Title: Casein kinase I isoform gamma-1 (CSNK1G1) in Homo sapiens [Q9HCP0]

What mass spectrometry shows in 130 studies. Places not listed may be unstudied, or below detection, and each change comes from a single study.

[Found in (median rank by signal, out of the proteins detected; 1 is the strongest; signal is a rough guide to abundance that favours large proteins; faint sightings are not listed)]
infected red blood cells (Plasmodium falciparum with Homo sapiens): #230 of 1900 (1 study)
KM12SM cells: #2400 of 6700 (1 study)
N/TERT-1 keratinocytes: #2500 of 6900 (1 study)
sperm: #1500 of 2600 (5 studies, 1000 to 3000)
blood platelets: #2000 of 4100 (1 study)
KM12C cells: #2600 of 6800 (1 study)
placenta barrier model: #2900 of 7000 (1 study)
kidney: #2800 of 6400 (1 study)
KM12L4a cells: #2800 of 5600 (1 study)
platelets: #2200 of 3600 (2 studies, 2200 to 2300)
SW620 cells: #3100 of 6800 (1 study)
pancreatic cancer cells: #3100 of 6300 (1 study)
CHME3 cells: #2400 of 3800 (1 study)
peripheral blood mononuclear cells: #3100 of 6300 (1 study)
BT-549 cells: #3300 of 7000 (1 study)
T47D cells: #3200 of 6200 (2 studies, 3100 to 3200)
SW480 cells: #3600 of 7700 (2 studies, 3300 to 3900)
iPSC-derived cortical neurons: #2800 of 4600 (1 study)
iPSC-derived cardiomyocytes: #4400 of 11000 (1 study)
MCF-7 cells: #3700 of 7500 (4 studies, 3300 to 4900)
hESC-derived organoids: #3700 of 7200 (1 study)
hippocampus: #3000 of 4800 (1 study)
A549 cells: #3700 of 7400 (6 studies, 3400 to 5100)
RC-K8 cells: #3900 of 7800 (1 study)
NCI-H1568 cells: #3700 of 7200 (1 study)
cultured breast cell line: #3700 of 6900 (1 study)
breast tumor: #3600 of 6700 (1 study)
THP-1 macrophages: #3300 of 5600 (1 study)
PSN1 cells: #4300 of 8900 (1 study)
OCI-Ly1 cells: #4100 of 7900 (1 study)
blood outgrowth endothelial cells: #4200 of 8300 (1 study)
endothelial colony forming cells: #4300 of 8300 (1 study)
SEM cells: #4300 of 8100 (1 study)
cervical squamous cell carcinoma cells: #3800 of 6300 (1 study)
urothelial cells: #4100 of 7500 (1 study)
THP-1 cells: #3700 of 6000 (1 study)
microglia: #4100 of 7200 (1 study)
Calu-3 cells (Homo sapiens with Severe acute respiratory syndrome coronavirus 2): #4100 of 7400 (1 study)
umbilical vein endothelial cells: #3900 of 6500 (1 study)
SH-SY5Y cells: #4500 of 8700 (3 studies, 3900 to 5600)
Hs 578T cells: #3700 of 5800 (1 study)
iPSC-derived macrophages: #3500 of 5300 (1 study)
head and neck squamous cell carcinoma tumor: #4700 of 9200 (1 study)
renal proximal tubular epithelial cells: #4200 of 7500 (1 study)
KM12 cells: #4000 of 6700 (1 study)
urothelial cells (Homo sapiens with BK polyomavirus): #4300 of 7500 (1 study)
temporal cortex: #3700 of 5300 (1 study)
CD8+ CAR-T cells: #4000 of 6400 (1 study)
cultured cancer cells: #4600 of 8300 (1 study)
medulloblastoma: #4600 of 8200 (1 study)
monocyte-derived macrophages: #3800 of 5700 (2 studies, 3700 to 4000)
A549 cells (Homo sapiens with Human adenovirus C serotype 5): #3800 of 5600 (1 study)
medulloblastoma tumor: #4600 of 8300 (1 study)
lung endothelial cells: #4700 of 8500 (1 study)
colon cancer cells: #4000 of 6100 (1 study)
renal proximal tubular epithelial cells (Homo sapiens with BK polyomavirus): #4500 of 7500 (1 study)
A-498 cells: #4400 of 7400 (1 study)
iPSC-derived endothelial cells: #4200 of 6700 (1 study)
kidney endothelial cells: #4900 of 8500 (1 study)
proximal tubular epithelial cells: #4200 of 6400 (1 study)
synovial fibroblasts: #4100 of 6000 (1 study)
cardiac endothelial cells: #4900 of 8400 (1 study)
liver endothelial cells: #4900 of 8400 (1 study)
COR-L24 cells: #4900 of 8500 (1 study)
white matter: #4400 of 6900 (1 study)
brain endothelial cells: #5000 of 8500 (1 study)
organotypic epidermis: #4400 of 6700 (1 study)
HepG2 cells: #4600 of 7300 (1 study)
MCF10A cells: #5000 of 8400 (2 studies, 4200 to 5700)
HEK293T cells: #5000 of 8500 (4 studies, 3100 to 6500)
fibroblasts: #4900 of 7600 (1 study)
mesenchymal stem cells: #4600 of 6800 (1 study)
HCT116 cells: #5100 of 8300 (3 studies, 4000 to 6300)
D283 Med cells: #5600 of 9600 (1 study)
HAP1 cells: #5100 of 8100 (4 studies, 4500 to 6400)
aortic endothelial cells: #5300 of 8600 (1 study)
HUVEC: #5300 of 8500 (3 studies, 4200 to 6500)
LS180 cells: #6100 of 11000 (1 study)
1BR3-hTERT cells: #5000 of 7400 (1 study)
RKO cells: #5000 of 7300 (1 study)
EBC-1 cells: #4900 of 7100 (1 study)
KYSE-270 cells: #5400 of 8300 (1 study)
U2OS cells: #5100 of 7500 (2 studies, 5000 to 5200)
induced pluripotent stem cells: #5600 of 8800 (2 studies, 5000 to 6200)
PANC-1 cells: #5400 of 7800 (1 study)
KCNR cells: #5800 of 8700 (1 study)
HT-1080 cells: #5600 of 8200 (1 study)
Mast97 cells: #5800 of 8700 (1 study)
HT-29 cells: #6100 of 9400 (2 studies, 5600 to 6500)
SNU-C5 cells (Homo sapiens with Escherichia coli): #6100 of 9100 (1 study)
1321N1 cells: #6700 of 11000 (1 study)
prostate cancer cells: #6500 of 9600 (1 study)
Huh7 cells: #7000 of 10000 (2 studies, 6500 to 7500)
SK-MEL-28 cells: #7300 of 11000 (1 study)
MDA-MB-468 cells: #7400 of 11000 (1 study)

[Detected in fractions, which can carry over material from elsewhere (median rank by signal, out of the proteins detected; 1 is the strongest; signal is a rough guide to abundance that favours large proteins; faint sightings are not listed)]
NB-EBC1 cells, plasma membrane: #1200 of 5000 (1 study)
amniotic fluid, extracellular vesicles: #970 of 3400 (1 study)
NBL-S cells, plasma membrane: #1200 of 4800 (1 study)
nasal epithelial cells, mucus: #1100 of 4000 (1 study)

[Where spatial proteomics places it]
plasma membrane (UniProt gives cytoplasm): MRC-5 cells, fibroblasts, U2OS cells
plasma membrane: SGBS adipocytes, SGBS preadipocytes, iNeurons

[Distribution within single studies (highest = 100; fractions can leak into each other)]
CCRF-HSB-2 cells 100, TALL-104 cells 95, MN-60 cells 88, PEER cells 88, down to COG-LL-319h cells 43
adipocytes 100, stromal vascular fraction 41
fractions of MDA-MB-231 cells: small extracellular vesicles 100, blebbisomes 51, motile vesicles 42, large extracellular vesicles 33

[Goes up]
brain microvessels isolated from post-mortem human cortex | development group (neonates and infants) vs children and adults | 4.3-fold (n=10)
primary human coronary artery endothelial cells cultured for 7 days | 1% O2 vs 20% O2 for 7 days | quantified only in 1% O2 (n=5)
10-week cortical organoids differentiated from human induced pluripotent stem cells vs human induced pluripotent stem cells (UCLiOO017-A-1 line) | cortical organoids (IDMA medium) vs undifferentiated iPSCs | quantified only in IDMA organoid (n=3)
lysosomes purified from human HEK293T cells | LYSET knockout vs wild type | 6.5-fold (n=3)
induced hepatocytes differentiated from human iPSCs in culture vs human induced pluripotent stem cells | induced hepatocytes vs iPSCs, both control | 1.6-fold (n=5)
human hiPSC-derived Ngn2-induced neurons vs human hiPSCs | Ngn2-induced neurons (18 days) vs hiPSCs | 5.1-fold (n=2)
H9 human embryonic stem cells differentiating into induced neurons by NGN2 induction | day 4 vs day 0 of neuronal differentiation | 1.5-fold (n=2)
human induced pluripotent stem cells differentiated into keratinocytes in culture | day 17 of differentiation vs day 0 | 1.6-fold (n=5)
human Ff-I01 iPSCs differentiated into hepatocyte-like cells in 2D culture | day 4 of differentiation vs day 0 iPSCs | 2.1-fold (n=2)
human Ff-I01 iPSCs differentiated into hepatocyte-like cells in 2D culture | day 7 of differentiation vs day 0 iPSCs | 3.7-fold (n=3)
human Ff-I01 iPSCs differentiated into hepatocyte-like cells in 2D culture | day 9 of differentiation vs day 0 iPSCs | 2.5-fold (n=3)
human Ff-I01 iPSCs differentiated into hepatocyte-like cells in 2D culture | day 11 of differentiation vs day 0 iPSCs | 2.7-fold (n=3); this study has 3 more such comparisons
lysosomes isolated by Lyso-IP from human K562 CRISPRi cells (total lysosomal extract) | MYLIP knockdown vs non-targeting control | 1.6-fold (n=3)
human KM-12 colorectal cancer cells | 100 nM CG-428 (2 h) vs DMSO | 1.6-fold (n=3)
human MDA-MB-231 breast cancer cells | palbociclib (7 days) vs DMSO, in serum-containing medium | 1.6-fold (n=2)
human SH-SY5Y neuroblastoma cells | FT671 vs DMSO, undifferentiated | 2-fold (n=3)
PMA-differentiated human THP-1 macrophages | MVA infection (12 h) vs mock-infected (12 h) | 1.3-fold (n=2)
small extracellular vesicles from human triple-negative breast cancer cells | chloroquine vs untreated | 1.7-fold (n=3)
human U251 glioblastoma cells under continuous temozolomide treatment | temozolomide for 3 days vs untreated | 1.6-fold (n=5)
human U251 glioblastoma cells under continuous temozolomide treatment | temozolomide for 6 days vs untreated | 2.7-fold (n=5)
human U251 glioblastoma cells under continuous temozolomide treatment | temozolomide for 10 days vs untreated | 2.4-fold (n=5)
human U2OS osteosarcoma cells | Nutlin-3a (24 h) vs DMSO, in RFX7 knock-out cells | 1.6-fold (n=10)

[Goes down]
human HEK293T cells | MARCHF6 knockout vs non-targeting control | 2.1-fold (n=3)
proliferative early-passage human IMR90 lung fibroblasts | Inflachromene (5 days) vs untreated | 1.5-fold (n=3)
human MCF7 breast cancer cells | long-term estrogen-deprived (LTED) vs parental, both serum-starved and unstimulated | 1.8-fold (n=3)
human MCF7 breast cancer cells | tamoxifen-resistant (TAMR) vs parental, both serum-starved and unstimulated | 1.5-fold (n=3)
human MCF7 breast cancer cells | long-term estrogen-deprived (LTED) cells in their own estrogen-free medium vs parental cells in normal medium | 1.5-fold (n=3)
human MCF7 breast cancer cells | tamoxifen-resistant (TAMR) cells with 4-hydroxytamoxifen vs parental cells in normal medium | 1.5-fold (n=3)
human PaTu-8988T pancreatic cancer cells | 5 uM brequinar (24 h) vs DMSO | 1.5-fold (n=3)
bioprinted 3D vascularized placenta barrier tissue models made from primary human trophoblasts and stroma cells | late-stage vs early-stage model | 9.8-fold (n=3)

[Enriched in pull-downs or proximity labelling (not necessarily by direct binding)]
anti-HA pull-downs from human A549 cells expressing HA-tagged viral proteins | HA-SARS-CoV-2 ORF3 pull-down vs control pull-down | 2.2-fold (n=4)
streptavidin pull-downs from human HEK293T cells | miniTurbo-CSNK1G1 (30 min biotin) vs miniTurbo-V5 alone (60 min biotin) | quantified only in CK1γ1 bait (n=3)
anti-FLAG pull-downs from human HEK293T cells transiently transfected with 3xFLAG-TMEM106B | wild-type FLAG-TMEM106B pull-down vs negative control | 2.3-fold (n=3)
anti-FLAG pull-downs from human HEK293T cells transiently transfected with 3xFLAG-TMEM106B | FLAG-TMEM106B K3A/K14A pull-down vs negative control | 2.1-fold (n=3)

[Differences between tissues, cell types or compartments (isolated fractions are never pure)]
Homo sapiens | primary adipocytes vs stromal vascular fraction | 2.2-fold higher (n=7)
Homo sapiens | blood outgrowth endothelial cells vs umbilical vein endothelial cells, both untreated | 1.8-fold higher (n=3)
extracellular vesicles from conditioned medium of human Jurkat cells | 100,000 g pellet vs 10,000 g pellet | 2-fold higher (n=3)
extracellular vesicles from human MDA-MB-231 breast cancer cells | MoVes vs small EVs | 2.2-fold lower (n=3)

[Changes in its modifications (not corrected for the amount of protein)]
S29 phosphorylation (Q9HCP0): human ML-1 cells | 10% serum (10 min) vs untreated | 14-fold lower (n=4)
S361 phosphorylation (Q9HCP0): human RC-K8 lymphoma cell clones | ZNF217 knockout vs wild type | 2.3-fold higher (n=4)